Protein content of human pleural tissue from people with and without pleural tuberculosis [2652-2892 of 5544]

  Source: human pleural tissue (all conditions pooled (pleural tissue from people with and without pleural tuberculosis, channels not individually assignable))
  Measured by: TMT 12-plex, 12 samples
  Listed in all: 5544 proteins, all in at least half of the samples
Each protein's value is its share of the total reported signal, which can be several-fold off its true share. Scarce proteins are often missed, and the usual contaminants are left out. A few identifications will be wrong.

2652. CLEC3B Tetranectin [99 ppm]
2653. SCCPDH Saccharopine dehydrogenase-like oxidoreductase [99 ppm]
2654. GRSF1 G-rich sequence factor 1 [99 ppm]
2655. PTK2 Focal adhesion kinase 1 [99 ppm]
2656. FDX1 Adrenodoxin, mitochondrial [99 ppm]
2657. STRN Striatin [98 ppm]
2658. CUL4A Cullin-4A [98 ppm]
2659. LMF2 Lipase maturation factor 2 [98 ppm]
2660. SMPDL3A Cyclic GMP-AMP phosphodiesterase SMPDL3A [98 ppm]
2661. GPLD1 Phosphatidylinositol-glycan-specific phospholipase D [98 ppm]
2662. LPIN2 Phosphatidate phosphatase LPIN2 [98 ppm]
2663. SERPINA6 Corticosteroid-binding globulin [98 ppm]
2664. ARHGAP26 Rho GTPase-activating protein 26 [98 ppm]
2665. CSTF3 Cleavage stimulation factor subunit 3 [98 ppm]
2666. CIAO3 Cytosolic iron-sulfur assembly component 3 [98 ppm]
2667. PAG1 Phosphoprotein associated with glycosphingolipid-enriched microdomains 1 [98 ppm]
2668. CD276 CD276 antigen [98 ppm]
2669. THSD4 Thrombospondin type-1 domain-containing protein 4 [98 ppm]
2670. WDR12 Ribosome biogenesis protein WDR12 [98 ppm]
2671. FBLN5 Fibulin-5 [98 ppm]
2672. TATDN1 Deoxyribonuclease TATDN1 [98 ppm]
2673. MRPS15 Small ribosomal subunit protein uS15m [98 ppm]
2674. RHOT2 Mitochondrial Rho GTPase 2 [98 ppm]
2675. UFC1 Ubiquitin-fold modifier-conjugating enzyme 1 [98 ppm]
2676. CASP8 Caspase-8 [98 ppm]
2677. SET Protein SET [98 ppm]
2678. UQCRH Cytochrome b-c1 complex subunit 6, mitochondrial [98 ppm]
2679. BCAP29 B-cell receptor-associated protein 29 [98 ppm]
2680. RNF14 E3 ubiquitin-protein ligase RNF14 [98 ppm]
2681. ACSS1 Acetyl-coenzyme A synthetase 2-like, mitochondrial [98 ppm]
2682. SNX18 Sorting nexin-18 [98 ppm]
2683. TSNAX Translin-associated protein X [97 ppm]
2684. SNRNP70 U1 small nuclear ribonucleoprotein 70 kDa [97 ppm]
2685. SAP18 Histone deacetylase complex subunit SAP18 [97 ppm]
2686. DMXL1 DmX-like protein 1 [97 ppm]
2687. SLC2A5 Solute carrier family 2, facilitated glucose transporter member 5 [97 ppm]
2688. DDT D-dopachrome decarboxylase [97 ppm]
2689. HMGCL Hydroxymethylglutaryl-CoA lyase, mitochondrial [97 ppm]
2690. TEX264 Testis-expressed protein 264 [97 ppm]
2691. SLIT3 Slit homolog 3 protein [97 ppm]
2692. CHMP7 Charged multivesicular body protein 7 [97 ppm]
2693. ELOC Elongin-C [97 ppm]
2694. ATP5F1E ATP synthase F(1) complex subunit epsilon, mitochondrial [97 ppm]
2695. ISOC1 Isochorismatase domain-containing protein 1 [97 ppm]
2696. SLPI Antileukoproteinase [97 ppm]
2697. BCKDK Branched-chain alpha-ketoacid dehydrogenase kinase [97 ppm]
2698. LTBP2 Latent-transforming growth factor beta-binding protein 2 [97 ppm]
2699. MFAP1 Microfibrillar-associated protein 1 [97 ppm]
2700. IGLV3-25 Immunoglobulin lambda variable 3-25 [97 ppm]
2701. SIAE Sialate O-acetylesterase [97 ppm]
2702. GNL1 Guanine nucleotide-binding protein-like 1 [97 ppm]
2703. GALNT7 N-acetylgalactosaminyltransferase 7 [97 ppm]
2704. GAR1 H/ACA ribonucleoprotein complex subunit 1 [96 ppm]
2705. CARS2 Probable cysteine--tRNA ligase, mitochondrial [96 ppm]
2706. PALD1 Paladin [96 ppm]
2707. THOC7 THO complex subunit 7 [96 ppm]
2708. NDUFAF2 NADH dehydrogenase [ubiquinone] 1 alpha subcomplex assembly factor 2 [96 ppm]
2709. ADCY7 Adenylate cyclase type 7 [96 ppm]
2710. PFKFB3 6-phosphofructo-2-kinase/fructose-2,6-bisphosphatase 3 [96 ppm]
2711. SEPTIN11 Septin-11 [96 ppm]
2712. HSD17B10 3-hydroxyacyl-CoA dehydrogenase type-2 [96 ppm]
2713. F11R Junctional adhesion molecule A [96 ppm]
2714. RBM22 Pre-mRNA-splicing factor RBM22 [96 ppm]
2715. RBP1 Retinol-binding protein 1 [96 ppm]
2716. LACTB2 Endoribonuclease LACTB2 [96 ppm]
2717. IRGQ Immunity-related GTPase family Q protein [96 ppm]
2718. CRAT Carnitine O-acetyltransferase [96 ppm]
2719. PARVG Gamma-parvin [96 ppm]
2720. UBLCP1 Ubiquitin-like domain-containing CTD phosphatase 1 [96 ppm]
2721. HSPA14 Heat shock 70 kDa protein 14 [96 ppm]
2722. SLC25A13 Electrogenic aspartate/glutamate antiporter SLC25A13, mitochondrial [96 ppm]
2723. CCDC25 Coiled-coil domain-containing protein 25 [96 ppm]
2724. CD59 CD59 glycoprotein [96 ppm]
2725. NMD3 60S ribosomal export protein NMD3 [96 ppm]
2726. STAM Signal transducing adapter molecule 1 [96 ppm]
2727. ARHGAP5 Rho GTPase-activating protein 5 [96 ppm]
2728. USP48 Ubiquitin carboxyl-terminal hydrolase 48 [96 ppm]
2729. ACSS2 Acetyl-coenzyme A synthetase, cytoplasmic [95 ppm]
2730. MSRA Mitochondrial peptide methionine sulfoxide reductase [95 ppm]
2731. GPX7 Glutathione peroxidase 7 [95 ppm]
2732. STRBP Spermatid perinuclear RNA-binding protein [95 ppm]
2733. ERLIN1 Erlin-1 [95 ppm]
2734. WASH2P WAS protein family homolog 2 [95 ppm]
2735. NUP37 Nucleoporin Nup37 [95 ppm]
2736. CAMK2G Calcium/calmodulin-dependent protein kinase type II subunit gamma [95 ppm]
2737. DTYMK Thymidylate kinase [95 ppm]
2738. UBR2 E3 ubiquitin-protein ligase UBR2 [95 ppm]
2739. SEC11A Signal peptidase complex catalytic subunit SEC11A [95 ppm]
2740. PPIF Peptidyl-prolyl cis-trans isomerase F, mitochondrial [95 ppm]
2741. LYPLA1 Acyl-protein thioesterase 1 [95 ppm]
2742. ASCC1 Activating signal cointegrator 1 complex subunit 1 [95 ppm]
2743. TRIM21 E3 ubiquitin-protein ligase TRIM21 [95 ppm]
2744. SNX17 Sorting nexin-17 [95 ppm]
2745. S100A6 Protein S100-A6 [95 ppm]
2746. CXorf38 Uncharacterized protein CXorf38 [95 ppm]
2747. FABP3 Fatty acid-binding protein, heart [95 ppm]
2748. SUMF2 Inactive C-alpha-formylglycine-generating enzyme 2 [94 ppm]
2749. LPCAT1 Lysophosphatidylcholine acyltransferase 1 [94 ppm]
2750. ZDHHC20 Palmitoyltransferase ZDHHC20 [94 ppm]
2751. PPP2R5A Serine/threonine-protein phosphatase 2A 56 kDa regulatory subunit alpha isoform [94 ppm]
2752. SMAD4 Mothers against decapentaplegic homolog 4 [94 ppm]
2753. UBFD1 Ubiquitin domain-containing protein UBFD1 [94 ppm]
2754. FCN1 Ficolin-1 [94 ppm]
2755. IRAK4 Interleukin-1 receptor-associated kinase 4 [94 ppm]
2756. KYAT3 Kynurenine--oxoglutarate transaminase 3 [94 ppm]
2757. PCYT2 Ethanolamine-phosphate cytidylyltransferase [94 ppm]
2758. MYH7 Myosin-7 [94 ppm]
2759. ALG11 GDP-Man:Man(3)GlcNAc(2)-PP-Dol alpha-1,2-mannosyltransferase [94 ppm]
2760. CWC15 Spliceosome-associated protein CWC15 homolog [94 ppm]
2761. GTPBP4 GTP-binding protein 4 [94 ppm]
2762. PALS2 Protein PALS2 [94 ppm]
2763. FAT1 Protocadherin Fat 1 [94 ppm]
2764. CELF1 CUGBP Elav-like family member 1 [93 ppm]
2765. CIB1 Calcium and integrin-binding protein 1 [93 ppm]
2766. YBX3 Y-box-binding protein 3 [93 ppm]
2767. MTOR Serine/threonine-protein kinase mTOR [93 ppm]
2768. HSD11B1 11-beta-hydroxysteroid dehydrogenase 1 [93 ppm]
2769. LRRC8C Volume-regulated anion channel subunit LRRC8C [93 ppm]
2770. IGFBP3 Insulin-like growth factor-binding protein 3 [93 ppm]
2771. SYNM Synemin [93 ppm]
2772. CAV1 Caveolin-1 [93 ppm]
2773. DCXR L-xylulose reductase [93 ppm]
2774. ACTR5 Actin-related protein 5 [93 ppm]
2775. ABHD10 Palmitoyl-protein thioesterase ABHD10, mitochondrial [93 ppm]
2776. CLCN7 H(+)/Cl(-) exchange transporter 7 [93 ppm]
2777. SRPK2 SRSF protein kinase 2 [93 ppm]
2778. MAT2B Methionine adenosyltransferase 2 subunit beta [93 ppm]
2779. CDCP1 CUB domain-containing protein 1 [93 ppm]
2780. ILKAP Integrin-linked kinase-associated serine/threonine phosphatase 2C [93 ppm]
2781. MTPN Myotrophin [93 ppm]
2782. LCLAT1 Lysocardiolipin acyltransferase 1 [93 ppm]
2783. RING1 E3 ubiquitin-protein ligase RING1 [93 ppm]
2784. SKIC8 Superkiller complex protein 8 [93 ppm]
2785. PRRC1 Protein PRRC1 [92 ppm]
2786. SMTN Smoothelin [92 ppm]
2787. WBP2 WW domain-binding protein 2 [92 ppm]
2788. BTD Biotinidase [92 ppm]
2789. DHX8 ATP-dependent RNA helicase DHX8 [92 ppm]
2790. SYVN1 E3 ubiquitin-protein ligase synoviolin [92 ppm]
2791. MAN2C1 Alpha-mannosidase 2C1 [92 ppm]
2792. WAPL Wings apart-like protein homolog [92 ppm]
2793. GABARAPL2 Gamma-aminobutyric acid receptor-associated protein-like 2 [92 ppm]
2794. NECTIN2 Nectin-2 [92 ppm]
2795. RBM39 RNA-binding protein 39 [92 ppm]
2796. SCAMP3 Secretory carrier-associated membrane protein 3 [92 ppm]
2797. BACH1 Transcription regulator protein BACH1 [92 ppm]
2798. BAG1 BAG family molecular chaperone regulator 1 [92 ppm]
2799. TRIM47 E3 ubiquitin-protein ligase TRIM47 [92 ppm]
2800. GPS1 COP9 signalosome complex subunit 1 [92 ppm]
2801. PWP2 Periodic tryptophan protein 2 homolog [92 ppm]
2802. EPS8 Epidermal growth factor receptor kinase substrate 8 [91 ppm]
2803. CDH11 Cadherin-11 [91 ppm]
2804. IGHA2 Immunoglobulin heavy constant alpha 2 [91 ppm]
2805. CPOX Oxygen-dependent coproporphyrinogen-III oxidase, mitochondrial [91 ppm]
2806. PYGM Glycogen phosphorylase, muscle form [91 ppm]
2807. DDAH1 N(G),N(G)-dimethylarginine dimethylaminohydrolase 1 [91 ppm]
2808. SMARCD1 SWI/SNF-related matrix-associated actin-dependent regulator of chromatin subfamily D member 1 [91 ppm]
2809. CTSS Cathepsin S [91 ppm]
2810. CA12 Carbonic anhydrase 12 [91 ppm]
2811. PAIP1 Polyadenylate-binding protein-interacting protein 1 [91 ppm]
2812. ABCB10 ATP-binding cassette sub-family B member 10, mitochondrial [91 ppm]
2813. RASA4B Ras GTPase-activating protein 4B [91 ppm]
2814. NUDT3 Diphosphoinositol polyphosphate phosphohydrolase 1 [91 ppm]
2815. RBMS1 RNA-binding motif, single-stranded-interacting protein 1 [91 ppm]
2816. BMI1 Polycomb complex protein BMI-1 [91 ppm]
2817. PPP6R2 Serine/threonine-protein phosphatase 6 regulatory subunit 2 [91 ppm]
2818. TSPO Translocator protein [91 ppm]
2819. PSMB10 Proteasome subunit beta type-10 [91 ppm]
2820. H1-1 Histone H1.1 [91 ppm]
2821. PREB Guanine nucleotide-exchange factor SEC12 [91 ppm]
2822. SRP14 Signal recognition particle 14 kDa protein [90 ppm]
2823. ACOX1 Peroxisomal acyl-coenzyme A oxidase 1 [90 ppm]
2824. PFDN4 Prefoldin subunit 4 [90 ppm]
2825. ELANE Neutrophil elastase [90 ppm]
2826. TANK TRAF family member-associated NF-kappa-B activator [90 ppm]
2827. SSH3 Protein phosphatase Slingshot homolog 3 [90 ppm]
2828. FAM20A Pseudokinase FAM20A [90 ppm]
2829. SMC4 Structural maintenance of chromosomes protein 4 [90 ppm]
2830. ANG Angiogenin [90 ppm]
2831. SYNJ1 Synaptojanin-1 [90 ppm]
2832. EDF1 Endothelial differentiation-related factor 1 [90 ppm]
2833. BCL10 B-cell lymphoma/leukemia 10 [90 ppm]
2834. PYHIN1 Pyrin and HIN domain-containing protein 1 [90 ppm]
2835. MLKL Mixed lineage kinase domain-like protein [90 ppm]
2836. SNRPB Small nuclear ribonucleoprotein-associated proteins B and B' [90 ppm]
2837. MICALL1 MICAL-like protein 1 [90 ppm]
2838. EPHX1 Epoxide hydrolase 1 [90 ppm]
2839. B2M Beta-2-microglobulin [90 ppm]
2840. DIABLO Diablo IAP-binding mitochondrial protein [90 ppm]
2841. PDE4DIP Myomegalin [90 ppm]
2842. GTF3C1 General transcription factor 3C polypeptide 1 [90 ppm]
2843. TSFM Elongation factor Ts, mitochondrial [90 ppm]
2844. FAM91A1 Protein FAM91A1 [90 ppm]
2845. STK3 Serine/threonine-protein kinase 3 [90 ppm]
2846. SVEP1 Sushi, von Willebrand factor type A, EGF and pentraxin domain-containing protein 1 [89 ppm]
2847. BPGM Bisphosphoglycerate mutase [89 ppm]
2848. RAB8A Ras-related protein Rab-8A [89 ppm]
2849. TTR Transthyretin [89 ppm]
2850. METTL3 N(6)-adenosine-methyltransferase catalytic subunit METTL3 [89 ppm]
2851. NUP58 Nucleoporin p58/p45 [89 ppm]
2852. GLB1 Beta-galactosidase [89 ppm]
2853. ABRAXAS2 BRISC complex subunit Abraxas 2 [89 ppm]
2854. AAK1 AP2-associated protein kinase 1 [89 ppm]
2855. ABI3 ABI gene family member 3 [89 ppm]
2856. FCER1G High affinity immunoglobulin epsilon receptor subunit gamma [89 ppm]
2857. PLAU Urokinase-type plasminogen activator [89 ppm]
2858. TIMP2 Metalloproteinase inhibitor 2 [89 ppm]
2859. ANKLE2 Ankyrin repeat and LEM domain-containing protein 2 [88 ppm]
2860. OXR1 Oxidation resistance protein 1 [88 ppm]
2861. GMPPA Mannose-1-phosphate guanylyltransferase regulatory subunit alpha [88 ppm]
2862. RTCA RNA 3'-terminal phosphate cyclase [88 ppm]
2863. ERI3 ERI1 exoribonuclease 3 [88 ppm]
2864. ASS1 Argininosuccinate synthase [88 ppm]
2865. PCCA Propionyl-CoA carboxylase alpha chain, mitochondrial [88 ppm]
2866. SGTB Small glutamine-rich tetratricopeptide repeat-containing protein beta [88 ppm]
2867. AZU1 Azurocidin [88 ppm]
2868. EXOSC10 Exosome complex component 10 [88 ppm]
2869. TLR1 Toll-like receptor 1 [88 ppm]
2870. TMA16 Translation machinery-associated protein 16 [88 ppm]
2871. RHBDF2 Inactive rhomboid protein 2 [88 ppm]
2872. SBF2 Myotubularin-related protein 13 [88 ppm]
2873. FDXR NADPH:adrenodoxin oxidoreductase, mitochondrial [88 ppm]
2874. ZAP70 Tyrosine-protein kinase ZAP-70 [88 ppm]
2875. LRSAM1 E3 ubiquitin-protein ligase LRSAM1 [88 ppm]
2876. CRYBG3 Very large A-kinase anchor protein [88 ppm]
2877. EIPR1 EARP and GARP complex-interacting protein 1 [88 ppm]
2878. SHFL Shiftless antiviral inhibitor of ribosomal frameshifting protein [88 ppm]
2879. ENO2 Gamma-enolase [88 ppm]
2880. FUS RNA-binding protein FUS [88 ppm]
2881. TRAM2 Translocating chain-associated membrane protein 2 [88 ppm]
2882. RABGAP1L Rab GTPase-activating protein 1-like [88 ppm]
2883. SYNPO2 Synaptopodin-2 [87 ppm]
2884. NIFK MKI67 FHA domain-interacting nucleolar phosphoprotein [87 ppm]
2885. BAZ1A Bromodomain adjacent to zinc finger domain protein 1A [87 ppm]
2886. INTS2 Integrator complex subunit 2 [87 ppm]
2887. GAS7 Growth arrest-specific protein 7 [87 ppm]
2888. EVI2B Protein EVI2B [87 ppm]
2889. UBTF Nucleolar transcription factor 1 [87 ppm]
2890. DCUN1D3 DCN1-like protein 3 [87 ppm]
2891. OPLAH 5-oxoprolinase [87 ppm]
2892. C1orf198 Uncharacterized protein C1orf198 [87 ppm]